# Drosophila melanogaster P32 (CG6459 protein)

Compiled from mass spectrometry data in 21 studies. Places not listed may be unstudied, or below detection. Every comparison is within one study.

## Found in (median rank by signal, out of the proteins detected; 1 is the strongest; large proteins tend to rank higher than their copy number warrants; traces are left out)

flight muscle  #200 of 2200 (1 study)
S2R+ cells  #310 of 4200 (1 study)
embryo  #190 of 1600 (1 study)
whole body  #310 of 4300 (2 studies, 250 to 380)
prepupa  #490 of 6900 (1 study)
head  #530 of 5300 (3 studies, 340 to 570)
S2 cells (Drosophila melanogaster with Cricket paralysis virus)  #290 of 1400 (1 study)
S2 cells  #310 of 1400 (1 study)
larva  #890 of 5100 (2 studies, 790 to 990)
trachea  #330 of 700 (1 study)
midgut  #560 of 1400 (3 studies, 520 to 960)
testis  #1200 of 5700 (1 study)

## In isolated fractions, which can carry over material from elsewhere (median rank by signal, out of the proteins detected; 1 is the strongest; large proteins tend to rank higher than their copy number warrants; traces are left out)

L2-4 cells, soluble nuclear extract  #170 of 3800 (1 study)
L2-4 cells, membranes  #200 of 3900 (1 study)
L2-4 cells, chromatin  #220 of 3400 (1 study)
brain, mitochondria  #210 of 2000 (1 study)
Kc167 cells, nucleus  #310 of 3600 (1 study)
L2-4 cells, final pellet  #370 of 3300 (1 study)
S2 cells, lipid droplets  #520 of 4100 (1 study)
L2-4 cells, cytoplasm  #590 of 3300 (1 study)
embryo, nucleus  #960 of 3600 (1 study)

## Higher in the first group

dissected guts of adult female Drosophila melanogaster | P. entomophila infection (16 h) vs uninfected | 1.5-fold (n=5)

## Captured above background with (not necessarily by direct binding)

oligo-dT polyA+ RNA pull-downs from Drosophila S2 cells | formaldehyde crosslinked vs non-crosslinked | 5.7-fold (n=3)
GFP-trap pull-downs from Drosophila S2R+ cells | Myc-GFP-Hakai long pull-down vs Myc-GFP alone | quantified only in Hakai long (n=2)
GFP-trap pull-downs from Drosophila S2R+ cells | Myc-GFP-Hakai short pull-down vs Myc-GFP alone | quantified only in Hakai short (n=2)